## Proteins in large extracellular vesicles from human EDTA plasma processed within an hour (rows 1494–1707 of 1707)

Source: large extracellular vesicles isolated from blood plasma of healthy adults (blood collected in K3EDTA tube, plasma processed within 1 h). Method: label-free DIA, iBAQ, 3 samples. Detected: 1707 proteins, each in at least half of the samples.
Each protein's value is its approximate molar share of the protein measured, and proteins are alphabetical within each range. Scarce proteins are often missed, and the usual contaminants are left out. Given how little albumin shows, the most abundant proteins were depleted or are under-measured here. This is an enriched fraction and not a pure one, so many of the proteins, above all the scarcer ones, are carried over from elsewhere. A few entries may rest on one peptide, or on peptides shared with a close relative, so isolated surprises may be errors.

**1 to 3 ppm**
{"symbol": "ACAT2", "accession": "Q9BWD1", "name": "Acetyl-CoA acetyltransferase, cytosolic"}
{"symbol": "ACOT9", "accession": "Q9Y305", "name": "Acyl-coenzyme A thioesterase 9, mitochondrial"}
{"symbol": "AHNAK", "accession": "Q09666", "name": "Neuroblast differentiation-associated protein AHNAK"}
{"symbol": "AIP", "accession": "O00170", "name": "AH receptor-interacting protein"}
{"symbol": "AKR1A1", "accession": "P14550", "name": "Aldo-keto reductase family 1 member A1"}
{"symbol": "AMPD3", "accession": "Q01432", "name": "AMP deaminase 3"}
{"symbol": "AP1G1", "accession": "O43747", "name": "AP-1 complex subunit gamma-1"}
{"symbol": "ARF5", "accession": "P84085", "name": "ADP-ribosylation factor 5"}
{"symbol": "ATP11C", "accession": "Q8NB49", "name": "Phospholipid-transporting ATPase IG"}
{"symbol": "ATP6AP1", "accession": "Q15904", "name": "V-type proton ATPase subunit S1"}
{"symbol": "ATP6V1H", "accession": "Q9UI12", "name": "V-type proton ATPase subunit H"}
{"symbol": "ATRIP", "accession": "Q8WXE1", "name": "ATR-interacting protein"}
{"symbol": "BCHE", "accession": "P06276", "name": "Cholinesterase"}
{"symbol": "BDNF", "accession": "P23560", "name": "Neurotrophic factor BDNF precursor form"}
{"symbol": "CD14", "accession": "P08571", "name": "Monocyte differentiation antigen CD14"}
{"symbol": "CDC42BPB", "accession": "Q9Y5S2", "name": "Serine/threonine-protein kinase MRCK beta"}
{"symbol": "CKAP5", "accession": "Q14008", "name": "Cytoskeleton-associated protein 5"}
{"symbol": "CLCN3", "accession": "P51790", "name": "H(+)/Cl(-) exchange transporter 3"}
{"symbol": "CNDP1", "accession": "Q96KN2", "name": "Beta-Ala-His dipeptidase"}
{"symbol": "COX5A", "accession": "P20674", "name": "Cytochrome c oxidase subunit 5A, mitochondrial"}
{"symbol": "CPNE2", "accession": "Q96FN4", "name": "Copine-2"}
{"symbol": "CPPED1", "accession": "Q9BRF8", "name": "Serine/threonine-protein phosphatase CPPED1"}
{"symbol": "CSE1L", "accession": "P55060", "name": "Exportin-2"}
{"symbol": "CTSB", "accession": "P07858", "name": "Cathepsin B"}
{"symbol": "CUL3", "accession": "Q13618", "name": "Cullin-3"}
{"symbol": "DERL1", "accession": "Q9BUN8", "name": "Derlin-1"}
{"symbol": "DOCK10", "accession": "Q96BY6", "name": "Dedicator of cytokinesis protein 10"}
{"symbol": "EEF1E1", "accession": "O43324", "name": "Eukaryotic translation elongation factor 1 epsilon-1"}
{"symbol": "EIF3L", "accession": "Q9Y262", "name": "Eukaryotic translation initiation factor 3 subunit L"}
{"symbol": "EXOC4", "accession": "Q96A65", "name": "Exocyst complex component 4"}
{"symbol": "FAM114A2", "accession": "Q9NRY5", "name": "Protein FAM114A2"}
{"symbol": "FBXL20", "accession": "Q96IG2", "name": "F-box/LRR-repeat protein 20"}
{"symbol": "FKBP15", "accession": "Q5T1M5", "name": "FK506-binding protein 15"}
{"symbol": "GLA", "accession": "P06280", "name": "Alpha-galactosidase A"}
{"symbol": "GPS1", "accession": "Q13098", "name": "COP9 signalosome complex subunit 1"}
{"symbol": "HRAS", "accession": "P01112", "name": "GTPase HRas"}
{"symbol": "HUWE1", "accession": "Q7Z6Z7", "name": "E3 ubiquitin-protein ligase HUWE1"}
{"symbol": "KALRN", "accession": "O60229", "name": "Kalirin"}
{"symbol": "KIAA0513", "accession": "O60268", "name": "Uncharacterized protein KIAA0513"}
{"symbol": "LCAT", "accession": "P04180", "name": "Phosphatidylcholine-sterol acyltransferase"}
{"symbol": "LPA", "accession": "P08519", "name": "Apolipoprotein(a)"}
{"symbol": "LRRC47", "accession": "Q8N1G4", "name": "Leucine-rich repeat-containing protein 47"}
{"symbol": "MST1", "accession": "P26927", "name": "Hepatocyte growth factor-like protein"}
{"symbol": "NACA", "accession": "E9PAV3", "name": "Nascent polypeptide-associated complex subunit alpha, muscle-specific form"}
{"symbol": "NCKIPSD", "accession": "Q9NZQ3", "name": "NCK-interacting protein with SH3 domain"}
{"symbol": "NT5C3A", "accession": "Q9H0P0", "name": "Cytosolic 5'-nucleotidase 3A"}
{"symbol": "PAFAH1B3", "accession": "Q15102", "name": "Platelet-activating factor acetylhydrolase IB subunit alpha1"}
{"symbol": "PALS2", "accession": "Q9NZW5", "name": "Protein PALS2"}
{"symbol": "PI4KA", "accession": "P42356", "name": "Phosphatidylinositol 4-kinase alpha"}
{"symbol": "RAB38", "accession": "P57729", "name": "Ras-related protein Rab-38"}
{"symbol": "RNF213", "accession": "Q63HN8", "name": "E3 ubiquitin-protein ligase RNF213"}
{"symbol": "RO60", "accession": "P10155", "name": "RNA-binding protein RO60"}
{"symbol": "RPS3A", "accession": "P61247", "name": "Small ribosomal subunit protein eS1"}
{"symbol": "SCFD1", "accession": "Q8WVM8", "name": "Sec1 family domain-containing protein 1"}
{"symbol": "SDCBP", "accession": "O00560", "name": "Syntenin-1"}
{"symbol": "SFXN1", "accession": "Q9H9B4", "name": "Sideroflexin-1"}
{"symbol": "SLC2A4", "accession": "P14672", "name": "Solute carrier family 2, facilitated glucose transporter member 4"}
{"symbol": "SLC6A4", "accession": "P31645", "name": "Sodium-dependent serotonin transporter"}
{"symbol": "SLC7A5", "accession": "Q01650", "name": "Large neutral amino acids transporter small subunit 1"}
{"symbol": "SMTN", "accession": "P53814", "name": "Smoothelin"}
{"symbol": "SNX6", "accession": "Q9UNH7", "name": "Sorting nexin-6"}
{"symbol": "STAM", "accession": "Q92783", "name": "Signal transducing adapter molecule 1"}
{"symbol": "SUV39H2", "accession": "Q9H5I1", "name": "Histone-lysine N-methyltransferase SUV39H2"}
{"symbol": "SYK", "accession": "P43405", "name": "Tyrosine-protein kinase SYK"}
{"symbol": "SYNCRIP", "accession": "O60506", "name": "Heterogeneous nuclear ribonucleoprotein Q"}
{"symbol": "TARS1", "accession": "P26639", "name": "Threonine--tRNA ligase 1, cytoplasmic"}
{"symbol": "TGFB1I1", "accession": "O43294", "name": "Transforming growth factor beta-1-induced transcript 1 protein"}
{"symbol": "TMEM33", "accession": "P57088", "name": "Transmembrane protein 33"}
{"symbol": "TSC22D4", "accession": "Q9Y3Q8", "name": "TSC22 domain family protein 4"}
{"symbol": "TTLL12", "accession": "Q14166", "name": "Tubulin--tyrosine ligase-like protein 12"}
{"symbol": "TXNDC12", "accession": "O95881", "name": "Thioredoxin domain-containing protein 12"}
{"symbol": "VNN2", "accession": "O95498", "name": "Pantetheine hydrolase VNN2"}
{"symbol": "WARS1", "accession": "P23381", "name": "Tryptophan--tRNA ligase, cytoplasmic"}
{"symbol": "WASF3", "accession": "Q9UPY6", "name": "Actin-binding protein WASF3"}

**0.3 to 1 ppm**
{"gene": "ABCA1", "accession": "O95477", "protein name": "Phospholipid-transporting ATPase ABCA1"}
{"gene": "ABCC2", "accession": "Q92887", "protein name": "ATP-binding cassette sub-family C member 2"}
{"gene": "ACSL5", "accession": "Q9ULC5", "protein name": "Long-chain-fatty-acid--CoA ligase 5"}
{"gene": "AGO2", "accession": "Q9UKV8", "protein name": "Protein argonaute-2"}
{"gene": "ARAP1", "accession": "Q96P48", "protein name": "Arf-GAP with Rho-GAP domain, ANK repeat and PH domain-containing protein 1"}
{"gene": "ASAP2", "accession": "O43150", "protein name": "Arf-GAP with SH3 domain, ANK repeat and PH domain-containing protein 2"}
{"gene": "BLTP3B", "accession": "A0JNW5", "protein name": "Bridge-like lipid transfer protein family member 3B"}
{"gene": "C6orf132", "accession": "Q5T0Z8", "protein name": "Uncharacterized protein C6orf132"}
{"gene": "CA3", "accession": "P07451", "protein name": "Carbonic anhydrase 3"}
{"gene": "CACNA1G", "accession": "O43497", "protein name": "Voltage-dependent T-type calcium channel subunit alpha-1G"}
{"gene": "CAD", "accession": "P27708", "protein name": "Multifunctional protein CAD"}
{"gene": "CALHM5", "accession": "Q8N5C1", "protein name": "Calcium homeostasis modulator protein 5"}
{"gene": "CARHSP1", "accession": "Q9Y2V2", "protein name": "Calcium-regulated heat-stable protein 1"}
{"gene": "CARS2", "accession": "Q9HA77", "protein name": "Probable cysteine--tRNA ligase, mitochondrial"}
{"gene": "CD109", "accession": "Q6YHK3", "protein name": "CD109 antigen"}
{"gene": "CD6", "accession": "P30203", "protein name": "T-cell differentiation antigen CD6"}
{"gene": "CLCN4", "accession": "P51793", "protein name": "H(+)/Cl(-) exchange transporter 4"}
{"gene": "CMIP", "accession": "Q8IY22", "protein name": "C-Maf-inducing protein"}
{"gene": "COL1A1", "accession": "P02452", "protein name": "Collagen alpha-1(I) chain"}
{"gene": "CTDSPL", "accession": "O15194", "protein name": "CTD small phosphatase-like protein"}
{"gene": "CTSW", "accession": "P56202", "protein name": "Cathepsin W"}
{"gene": "DNM1", "accession": "Q05193", "protein name": "Dynamin-1"}
{"gene": "DOCK8", "accession": "Q8NF50", "protein name": "Dedicator of cytokinesis protein 8"}
{"gene": "DUT", "accession": "P33316", "protein name": "Deoxyuridine 5'-triphosphate nucleotidohydrolase, mitochondrial"}
{"gene": "ECHS1", "accession": "P30084", "protein name": "Enoyl-CoA hydratase, mitochondrial"}
{"gene": "EFR3A", "accession": "Q14156", "protein name": "Protein EFR3 homolog A"}
{"gene": "EIF1AX", "accession": "P47813", "protein name": "Eukaryotic translation initiation factor 1A, X-chromosomal"}
{"gene": "EIF3E", "accession": "P60228", "protein name": "Eukaryotic translation initiation factor 3 subunit E"}
{"gene": "EIF3J", "accession": "O75822", "protein name": "Eukaryotic translation initiation factor 3 subunit J"}
{"gene": "ERAP1", "accession": "Q9NZ08", "protein name": "Endoplasmic reticulum aminopeptidase 1"}
{"gene": "ERC1", "accession": "Q8IUD2", "protein name": "ELKS/Rab6-interacting/CAST family member 1"}
{"gene": "ERVFC1", "accession": "P60507", "protein name": "Endogenous retrovirus group FC1 Env polyprotein"}
{"gene": "FAF2", "accession": "Q96CS3", "protein name": "FAS-associated factor 2"}
{"gene": "FARSA", "accession": "Q9Y285", "protein name": "Phenylalanine--tRNA ligase alpha subunit"}
{"gene": "FCGBP", "accession": "Q9Y6R7", "protein name": "IgGFc-binding protein"}
{"gene": "GATM", "accession": "P50440", "protein name": "Glycine amidinotransferase, mitochondrial"}
{"gene": "GLG1", "accession": "Q92896", "protein name": "Golgi apparatus protein 1"}
{"gene": "GMPPA", "accession": "Q96IJ6", "protein name": "Mannose-1-phosphate guanylyltransferase regulatory subunit alpha"}
{"gene": "GNB4", "accession": "Q9HAV0", "protein name": "Guanine nucleotide-binding protein subunit beta-4"}
{"gene": "GSTM2", "accession": "P28161", "protein name": "Glutathione S-transferase Mu 2"}
{"gene": "GUSB", "accession": "P08236", "protein name": "Beta-glucuronidase"}
{"gene": "HACD4", "accession": "Q5VWC8", "protein name": "Very-long-chain (3R)-3-hydroxyacyl-CoA dehydratase 4"}
{"gene": "HECTD3", "accession": "Q5T447", "protein name": "E3 ubiquitin-protein ligase HECTD3"}
{"gene": "HEXB", "accession": "P07686", "protein name": "Beta-hexosaminidase subunit beta"}
{"gene": "HNRNPD", "accession": "Q14103", "protein name": "Heterogeneous nuclear ribonucleoprotein D0"}
{"gene": "IGLV4-3", "accession": "A0A075B6K6", "protein name": "Immunoglobulin lambda variable 4-3"}
{"gene": "IL16", "accession": "Q14005", "protein name": "Pro-interleukin-16"}
{"gene": "IMMT", "accession": "Q16891", "protein name": "MICOS complex subunit MIC60"}
{"gene": "IPO5", "accession": "O00410", "protein name": "Importin-5"}
{"gene": "IRAG1", "accession": "Q9Y6F6", "protein name": "Inositol 1,4,5-triphosphate receptor associated 1"}
{"gene": "ITPR1", "accession": "Q14643", "protein name": "Inositol 1,4,5-trisphosphate-gated calcium channel ITPR1"}
{"gene": "ITSN2", "accession": "Q9NZM3", "protein name": "Intersectin-2"}
{"gene": "LMNA", "accession": "P02545", "protein name": "Prelamin-A/C"}
{"gene": "LNX1", "accession": "Q8TBB1", "protein name": "E3 ubiquitin-protein ligase LNX"}
{"gene": "MFSD6", "accession": "Q6ZSS7", "protein name": "Major facilitator superfamily domain-containing protein 6"}
{"gene": "MICAL3", "accession": "Q7RTP6", "protein name": "[F-actin]-monooxygenase MICAL3"}
{"gene": "MVD", "accession": "P53602", "protein name": "Diphosphomevalonate decarboxylase"}
{"gene": "MVP", "accession": "Q14764", "protein name": "Major vault protein"}
{"gene": "MYH4", "accession": "Q9Y623", "protein name": "Myosin-4"}
{"gene": "MYO5A", "accession": "Q9Y4I1", "protein name": "Unconventional myosin-Va"}
{"gene": "NCKAP1L", "accession": "P55160", "protein name": "Nck-associated protein 1-like"}
{"gene": "NEDD4L", "accession": "Q96PU5", "protein name": "E3 ubiquitin-protein ligase NEDD4-like"}
{"gene": "NFX1", "accession": "Q12986", "protein name": "Transcriptional repressor NF-X1"}
{"gene": "NPC1", "accession": "O15118", "protein name": "NPC intracellular cholesterol transporter 1"}
{"gene": "NUCB2", "accession": "P80303", "protein name": "Nucleobindin-2"}
{"gene": "NUP205", "accession": "Q92621", "protein name": "Nuclear pore complex protein Nup205"}
{"gene": "OGDH", "accession": "Q02218", "protein name": "2-oxoglutarate dehydrogenase complex component E1"}
{"gene": "PFAS", "accession": "O15067", "protein name": "Phosphoribosylformylglycinamidine synthase"}
{"gene": "PIN1", "accession": "Q13526", "protein name": "Peptidyl-prolyl cis-trans isomerase NIMA-interacting 1"}
{"gene": "PKHD1L1", "accession": "Q86WI1", "protein name": "Fibrocystin-L"}
{"gene": "PLS3", "accession": "P13797", "protein name": "Plastin-3"}
{"gene": "PPP1R12C", "accession": "Q9BZL4", "protein name": "Protein phosphatase 1 regulatory subunit 12C"}
{"gene": "PPP6R1", "accession": "Q9UPN7", "protein name": "Serine/threonine-protein phosphatase 6 regulatory subunit 1"}
{"gene": "PREP", "accession": "P48147", "protein name": "Prolyl endopeptidase"}
{"gene": "PRG4", "accession": "Q92954", "protein name": "Proteoglycan 4"}
{"gene": "PRKAG1", "accession": "P54619", "protein name": "5'-AMP-activated protein kinase subunit gamma-1"}
{"gene": "PRMT1", "accession": "Q99873", "protein name": "Protein arginine N-methyltransferase 1"}
{"gene": "PRMT5", "accession": "O14744", "protein name": "Protein arginine N-methyltransferase 5"}
{"gene": "PROSER2", "accession": "Q86WR7", "protein name": "Proline and serine-rich protein 2"}
{"gene": "PTK2", "accession": "Q05397", "protein name": "Focal adhesion kinase 1"}
{"gene": "RAB23", "accession": "Q9ULC3", "protein name": "Ras-related protein Rab-23"}
{"gene": "RAPGEF2", "accession": "Q9Y4G8", "protein name": "Rap guanine nucleotide exchange factor 2"}
{"gene": "RHOBTB1", "accession": "O94844", "protein name": "Rho-related BTB domain-containing protein 1"}
{"gene": "RPS16", "accession": "P62249", "protein name": "Small ribosomal subunit protein uS9"}
{"gene": "RTN1", "accession": "Q16799", "protein name": "Reticulon-1"}
{"gene": "RUFY1", "accession": "Q96T51", "protein name": "RUN and FYVE domain-containing protein 1"}
{"gene": "SAMD15", "accession": "Q9P1V8", "protein name": "Sterile alpha motif domain-containing protein 15"}
{"gene": "SEPTIN9", "accession": "Q9UHD8", "protein name": "Septin-9"}
{"gene": "SERPINA10", "accession": "Q9UK55", "protein name": "Protein Z-dependent protease inhibitor"}
{"gene": "SIAE", "accession": "Q9HAT2", "protein name": "Sialate O-acetylesterase"}
{"gene": "SLC12A6", "accession": "Q9UHW9", "protein name": "Solute carrier family 12 member 6"}
{"gene": "SLC27A4", "accession": "Q6P1M0", "protein name": "Long-chain fatty acid transport protein 4"}
{"gene": "SLC3A2", "accession": "P08195", "protein name": "Amino acid transporter heavy chain SLC3A2"}
{"gene": "SLC6A6", "accession": "P31641", "protein name": "Sodium- and chloride-dependent taurine transporter"}
{"gene": "SPHK1", "accession": "Q9NYA1", "protein name": "Sphingosine kinase 1"}
{"gene": "STAT1", "accession": "P42224", "protein name": "Signal transducer and activator of transcription 1-alpha/beta"}
{"gene": "STK3", "accession": "Q13188", "protein name": "Serine/threonine-protein kinase 3"}
{"gene": "STK4", "accession": "Q13043", "protein name": "Serine/threonine-protein kinase 4"}
{"gene": "STX8", "accession": "Q9UNK0", "protein name": "Syntaxin-8"}
{"gene": "TACC2", "accession": "O95359", "protein name": "Transforming acidic coiled-coil-containing protein 2"}
{"gene": "TKFC", "accession": "Q3LXA3", "protein name": "Triokinase/FMN cyclase"}
{"gene": "TMEM222", "accession": "Q9H0R3", "protein name": "Transmembrane protein 222"}
{"gene": "TNPO1", "accession": "Q92973", "protein name": "Transportin-1"}
{"gene": "TRIM21", "accession": "P19474", "protein name": "E3 ubiquitin-protein ligase TRIM21"}
{"gene": "TRIO", "accession": "O75962", "protein name": "Triple functional domain protein"}
{"gene": "UFL1", "accession": "O94874", "protein name": "E3 UFM1-protein ligase 1"}
{"gene": "USP47", "accession": "Q96K76", "protein name": "Ubiquitin carboxyl-terminal hydrolase 47"}
{"gene": "USP9X", "accession": "Q93008", "protein name": "Ubiquitin carboxyl-terminal hydrolase 9X"}

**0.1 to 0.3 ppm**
{"gene": "ACO1", "accession": "P21399", "description": "Cytoplasmic aconitate hydratase"}
{"gene": "ACTR10", "accession": "Q9NZ32", "description": "Actin-related protein 10"}
{"gene": "ANPEP", "accession": "P15144", "description": "Aminopeptidase N"}
{"gene": "DNAH1", "accession": "Q9P2D7", "description": "Dynein axonemal heavy chain 1"}
{"gene": "EIF4G1", "accession": "Q04637", "description": "Eukaryotic translation initiation factor 4 gamma 1"}
{"gene": "EPB41L2", "accession": "O43491", "description": "Band 4.1-like protein 2"}
{"gene": "GUCY1B1", "accession": "Q02153", "description": "Guanylate cyclase soluble subunit beta-1"}
{"gene": "KANK1", "accession": "Q14678", "description": "KN motif and ankyrin repeat domain-containing protein 1"}
{"gene": "KCTD12", "accession": "Q96CX2", "description": "BTB/POZ domain-containing protein KCTD12"}
{"gene": "NBEAL2", "accession": "Q6ZNJ1", "description": "Neurobeachin-like protein 2"}
{"gene": "PARD3", "accession": "Q8TEW0", "description": "Partitioning defective 3 homolog"}
{"gene": "PLCG2", "accession": "P16885", "description": "1-phosphatidylinositol 4,5-bisphosphate phosphodiesterase gamma-2"}
{"gene": "PLEKHH1", "accession": "Q9ULM0", "description": "Pleckstrin homology domain-containing family H member 1"}
{"gene": "PLXNA1", "accession": "Q9UIW2", "description": "Plexin-A1"}
{"gene": "RAB6C", "accession": "Q9H0N0", "description": "Ras-related protein Rab-6C"}
{"gene": "RABL6", "accession": "Q3YEC7", "description": "Rab-like protein 6"}
{"gene": "RARS1", "accession": "P54136", "description": "Arginine--tRNA ligase, cytoplasmic"}
{"gene": "RBBP7", "accession": "Q16576", "description": "Histone-binding protein RBBP7"}
{"gene": "RHBDF2", "accession": "Q6PJF5", "description": "Inactive rhomboid protein 2"}
{"gene": "RPS24", "accession": "P62847", "description": "Small ribosomal subunit protein eS24"}
{"gene": "TMC8", "accession": "Q8IU68", "description": "Transmembrane channel-like protein 8"}
{"gene": "TMCC2", "accession": "O75069", "description": "Transmembrane and coiled-coil domains protein 2"}
{"gene": "TNC", "accession": "P24821", "description": "Tenascin"}
{"gene": "USP7", "accession": "Q93009", "description": "Ubiquitin carboxyl-terminal hydrolase 7"}
{"gene": "UTRN", "accession": "P46939", "description": "Utrophin"}
{"gene": "WDR48", "accession": "Q8TAF3", "description": "WD repeat-containing protein 48"}
{"gene": "WDR81", "accession": "Q562E7", "description": "WD repeat-containing protein 81"}

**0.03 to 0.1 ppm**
{"gene name": "CASK", "protein id": "O14936", "protein": "Peripheral plasma membrane protein CASK"}
{"gene name": "F8", "protein id": "P00451", "protein": "Coagulation factor VIII"}
{"gene name": "MACF1", "protein id": "Q9UPN3", "protein": "Microtubule-actin cross-linking factor 1, isoforms 1/2/3/4/5"}

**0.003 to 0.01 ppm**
{"gene name": "BRK1", "protein id": "Q8WUW1", "description": "Protein BRICK1"}
{"gene name": "SNRPD2", "protein id": "P62316", "description": "Small nuclear ribonucleoprotein Sm D2"}